# Protein content of unstimulated human iPSC-derived macrophages (KOLF2 line) [1-222 of 9129]

Macrophages were differentiated in culture from the KOLF2 human induced pluripotent stem cell line and collected without any inflammatory stimulus. Whole-cell lysates were digested and measured by label-free data-independent mass spectrometry. iPSC-derived macrophages are being developed as a renewable, genetically tractable human model for studying inflammasome signalling.

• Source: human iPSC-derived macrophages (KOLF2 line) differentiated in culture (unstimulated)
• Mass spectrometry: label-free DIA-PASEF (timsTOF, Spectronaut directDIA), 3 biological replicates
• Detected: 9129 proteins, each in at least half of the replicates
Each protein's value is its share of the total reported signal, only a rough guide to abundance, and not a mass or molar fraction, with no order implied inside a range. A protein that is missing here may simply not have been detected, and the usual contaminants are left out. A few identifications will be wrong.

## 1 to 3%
• CTSD – Cathepsin D
• H2AC11/H2AC12/H2AC14 – Histone H2A type 1

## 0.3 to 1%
• ACTB – Actin, cytoplasmic 1
• ACTG1 – Actin, cytoplasmic 2
• ANXA2 – Annexin A2
• ATP5F1A – ATP synthase F(1) complex subunit alpha, mitochondrial
• ATP5F1B – ATP synthase F(1) complex subunit beta, mitochondrial
• ATP6V1B2 – V-type proton ATPase subunit B, brain isoform
• CTSB – Cathepsin B
• CTSC – Dipeptidyl peptidase 1
• ENO1 – Alpha-enolase
• GAPDH – Glyceraldehyde-3-phosphate dehydrogenase
• GPNMB – Transmembrane glycoprotein NMB
• H2BC12 – Histone H2B type 1-K
• H4C1 – Histone H4
• HSPA8 – Heat shock cognate 71 kDa protein
• HSPD1 – 60 kDa heat shock protein, mitochondrial
• HSPE1 – 10 kDa heat shock protein, mitochondrial
• LGALS1 – Galectin-1
• PKM – Pyruvate kinase PKM
• PPIA – Peptidyl-prolyl cis-trans isomerase A
• PSAP – Prosaposin
• TPI1 – Triosephosphate isomerase
• TUBA1B – Tubulin alpha-1B chain
• VIM – Vimentin

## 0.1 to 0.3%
• ACADM – Medium-chain specific acyl-CoA dehydrogenase, mitochondrial
• ACAT1 – Acetyl-CoA acetyltransferase, mitochondrial
• ACO2 – Aconitate hydratase, mitochondrial
• ACTBL2 – Beta-actin-like protein 2
• ACTR3 – Actin-related protein 3
• AKR1A1 – Aldo-keto reductase family 1 member A1
• ALDOA – Fructose-bisphosphate aldolase A
• ALDOC – Fructose-bisphosphate aldolase C
• ANXA1 – Annexin A1
• ANXA5 – Annexin A5
• ANXA6 – Annexin A6
• ATP5MF – ATP synthase F(0) complex subunit f, mitochondrial
• ATP5PD – ATP synthase peripheral stalk subunit d, mitochondrial
• ATP5PO – ATP synthase peripheral stalk subunit OSCP, mitochondrial
• ATP6V1A – V-type proton ATPase catalytic subunit A
• ATP6V1G1 – V-type proton ATPase subunit G 1
• CALR – Calreticulin
• CANX – Calnexin
• CAP1 – Adenylyl cyclase-associated protein 1
• CAPG – Macrophage-capping protein
• CAPZA1 – F-actin-capping protein subunit alpha-1
• CAPZB – F-actin-capping protein subunit beta
• CD14 – Monocyte differentiation antigen CD14
• CD81 – CD81 antigen
• CFL1 – Cofilin-1
• CLIC1 – Chloride intracellular channel protein 1
• CLTA – Clathrin light chain A
• CLTC – Clathrin heavy chain 1
• CNDP2 – Cytosolic non-specific dipeptidase
• CORO1A – Coronin-1A
• CORO1C – Coronin-1C
• COX5A – Cytochrome c oxidase subunit 5A, mitochondrial
• COX7A2 – Cytochrome c oxidase subunit 7A2, mitochondrial
• CPVL – Probable serine carboxypeptidase CPVL
• CTSL – Procathepsin L
• CTSS – Cathepsin S
• DPYSL2 – Dihydropyrimidinase-related protein 2
• EEF1A1 – Elongation factor 1-alpha 1
• EEF1B2 – Elongation factor 1-beta
• ENO2 – Gamma-enolase
• ETFA – Electron transfer flavoprotein subunit alpha, mitochondrial
• ETHE1 – Persulfide dioxygenase ETHE1, mitochondrial
• F13A1 – Coagulation factor XIII A chain
• FSCN1 – Fascin
• FTL – Ferritin light chain
• FUCA1 – Tissue alpha-L-fucosidase
• GATM – Glycine amidinotransferase, mitochondrial
• GLUD1 – Glutamate dehydrogenase 1, mitochondrial
• GM2A – Ganglioside GM2 activator
• GNB2 – Guanine nucleotide-binding protein G(I)/G(S)/G(T) subunit beta-2
• GNG12 – Guanine nucleotide-binding protein G(I)/G(S)/G(O) subunit gamma-12
• GNS – N-acetylglucosamine-6-sulfatase
• GPX1 – Glutathione peroxidase 1
• GSN – Gelsolin
• H3C1 – Histone H3.1
• HADHA – Trifunctional enzyme subunit alpha, mitochondrial
• HADHB – Trifunctional enzyme subunit beta, mitochondrial
• HEXB – Beta-hexosaminidase subunit beta
• HNRNPA1 – Heterogeneous nuclear ribonucleoprotein A1
• HNRNPA2B1 – Heterogeneous nuclear ribonucleoproteins A2/B1
• HNRNPA3 – Heterogeneous nuclear ribonucleoprotein A3
• HNRNPDL – Heterogeneous nuclear ribonucleoprotein D-like
• HNRNPF – Heterogeneous nuclear ribonucleoprotein F
• HNRNPH1 – Heterogeneous nuclear ribonucleoprotein H
• HNRNPK – Heterogeneous nuclear ribonucleoprotein K
• HNRNPM – Heterogeneous nuclear ribonucleoprotein M
• HSP90AB1 – Heat shock protein HSP 90-beta
• HSPA1A/HSPA1B – Heat shock 70 kDa protein 1A
• HSPA5 – Endoplasmic reticulum chaperone BiP
• HSPA9 – Stress-70 protein, mitochondrial
• HYOU1 – Hypoxia up-regulated protein 1
• ICAM1 – Intercellular adhesion molecule 1
• IDH1 – Isocitrate dehydrogenase [NADP] cytoplasmic
• IDH2 – Isocitrate dehydrogenase [NADP], mitochondrial
• IQGAP1 – Ras GTPase-activating-like protein IQGAP1
• ITGB2 – Integrin beta-2
• LAMP1 – Lysosome-associated membrane glycoprotein 1
• LAP3 – Cytosol aminopeptidase
• LCP1 – Plastin-2
• LDHA – L-lactate dehydrogenase A chain
• MACROH2A1 – Core histone macro-H2A.1
• MAN2B1 – Lysosomal alpha-mannosidase
• MDH2 – Malate dehydrogenase, mitochondrial
• MIF – Macrophage migration inhibitory factor
• MSN – Moesin
• MYH9 – Myosin-9
• MYL6 – Myosin light polypeptide 6
• NCL – Nucleolin
• NPC2 – NPC intracellular cholesterol transporter 2
• NPM1 – Nucleophosmin
• OSTF1 – Osteoclast-stimulating factor 1
• P4HB – Protein disulfide-isomerase
• PARK7 – Parkinson disease protein 7
• PCBP1 – Poly(rC)-binding protein 1
• PCBP2 – Poly(rC)-binding protein 2
• PCLO – Protein piccolo
• PDIA3 – Protein disulfide-isomerase A3
• PDIA4 – Protein disulfide-isomerase A4
• PDIA6 – Protein disulfide-isomerase A6
• PEBP1 – Phosphatidylethanolamine-binding protein 1
• PFN1 – Profilin-1
• PGD – 6-phosphogluconate dehydrogenase, decarboxylating
• PGK1 – Phosphoglycerate kinase 1
• PGLS – 6-phosphogluconolactonase
• PLEC – Plectin
• POLB – DNA polymerase beta
• PPIB – Peptidyl-prolyl cis-trans isomerase B
• PRDX1 – Peroxiredoxin-1
• PRDX5 – Peroxiredoxin-5, mitochondrial
• PTBP1 – Polypyrimidine tract-binding protein 1
• PTMA – Prothymosin alpha
• PYGL – Glycogen phosphorylase, liver form
• RAB7A – Ras-related protein Rab-7a
• RBMX – RNA-binding motif protein, X chromosome
• RDX – Radixin
• RHOA – Transforming protein RhoA
• RHOG – Rho-related GTP-binding protein RhoG
• RPL18 – Large ribosomal subunit protein eL18
• RPL4 – Large ribosomal subunit protein uL4
• RPS18 – Small ribosomal subunit protein uS13
• RPS3 – Small ribosomal subunit protein uS3
• S100A11 – Protein S100-A11
• SAMHD1 – Deoxynucleoside triphosphate triphosphohydrolase SAMHD1
• SDCBP – Syntenin-1
• SFPQ – Splicing factor, proline- and glutamine-rich
• SFXN3 – Sideroflexin-3
• SLC25A3 – Solute carrier family 25 member 3
• SLC25A5 – ADP/ATP translocase 2
• SOD2 – Superoxide dismutase [Mn], mitochondrial
• SQOR – Sulfide:quinone oxidoreductase, mitochondrial
• STIP1 – Stress-induced-phosphoprotein 1
• STX12 – Syntaxin-12
• TAGLN2 – Transgelin-2
• TKT – Transketolase
• TPP1 – Tripeptidyl-peptidase 1
• TUBB4B – Tubulin beta-4B chain
• TUFM – Elongation factor Tu, mitochondrial
• TYMP – Thymidine phosphorylase
• UBA1 – Ubiquitin-like modifier-activating enzyme 1
• VCP – Transitional endoplasmic reticulum ATPase
• VDAC1 – Non-selective voltage-gated ion channel VDAC1
• VDAC2 – Non-selective voltage-gated ion channel VDAC2
• VDAC3 – Non-selective voltage-gated ion channel VDAC3
• YWHAE – 14-3-3 protein epsilon

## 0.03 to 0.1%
• AP1B1 – AP-1 complex subunit beta-1
• ARF3 – ADP-ribosylation factor 3
• ARHGDIB – Rho GDP-dissociation inhibitor 2
• ATP1A1 – Sodium/potassium-transporting ATPase subunit alpha-1
• ATP2A1 – Sarcoplasmic/endoplasmic reticulum calcium ATPase 1
• ATP6V0D1 – V-type proton ATPase subunit d 1
• CCT3 – T-complex protein 1 subunit gamma
• CDC42 – Cell division control protein 42 homolog
• COTL1 – Coactosin-like protein
• CTSH – Pro-cathepsin H
• CTSZ – Cathepsin Z
• ECHS1 – Enoyl-CoA hydratase, mitochondrial
• ERP29 – Endoplasmic reticulum resident protein 29
• GANAB – Neutral alpha-glucosidase AB
• GNAI2 – Guanine nucleotide-binding protein G(i) subunit alpha-2
• GSTP1 – Glutathione S-transferase P
• HADH – Hydroxyacyl-coenzyme A dehydrogenase, mitochondrial
• HNRNPD – Heterogeneous nuclear ribonucleoprotein D0
• HNRNPR – Heterogeneous nuclear ribonucleoprotein R
• HSD17B12 – Very-long-chain 3-oxoacyl-CoA reductase
• HSP90AA1 – Heat shock protein HSP 90-alpha
• HSP90B1 – Endoplasmin
• HSPA6 – Heat shock 70 kDa protein 6
• LDHB – L-lactate dehydrogenase B chain
• MYH11 – Myosin-11
• NME2 – Nucleoside diphosphate kinase B
• OSTC – Oligosaccharyltransferase complex subunit OSTC
• PCK2 – Phosphoenolpyruvate carboxykinase [GTP], mitochondrial
• PDHB – Pyruvate dehydrogenase E1 component subunit beta, mitochondrial
• PEPD – Xaa-Pro dipeptidase
• PTPN6 – Tyrosine-protein phosphatase non-receptor type 6
• RACK1 – Small ribosomal subunit protein RACK1
• RPL11 – Large ribosomal subunit protein uL5
• RPL12 – Large ribosomal subunit protein uL11
• RPLP2 – Large ribosomal subunit protein P2
• RPS3A – Small ribosomal subunit protein eS1
• RPS5 – Small ribosomal subunit protein uS7
• S100A4 – Protein S100-A4
• SERPINH1 – Serpin H1
• SHMT2 – Serine hydroxymethyltransferase, mitochondrial
• SLC37A2 – Glucose-6-phosphate exchanger SLC37A2
• SUCLG1 – Succinate--CoA ligase [ADP/GDP-forming] subunit alpha, mitochondrial
• TCP1 – T-complex protein 1 subunit alpha
• TLN1 – Talin-1
• TMSB4X – Thymosin beta-4
• TUBA3E – Tubulin alpha-3E chain
• TUBB – Tubulin beta chain
• VAPA – Vesicle-associated membrane protein-associated protein A
• WDR1 – WD repeat-containing protein 1
• XRCC5 – X-ray repair cross-complementing protein 5
• YWHAB – 14-3-3 protein beta/alpha
• YWHAG – 14-3-3 protein gamma
• YWHAZ – 14-3-3 protein zeta/delta

Lysosomal hydrolases and their cofactors rank high, including cathepsins D, B and C, prosaposin, beta-hexosaminidase B, NPC2, GM2 activator and alpha-L-fucosidase, as expected for a phagocytic cell. The myeloid marker CD14 and the macrophage glycoprotein GPNMB are also among the most abundant proteins, alongside core glycolytic and mitochondrial enzymes. All three replicates derive from a single donor's iPSC line, so they capture culture-to-culture rather than person-to-person variation.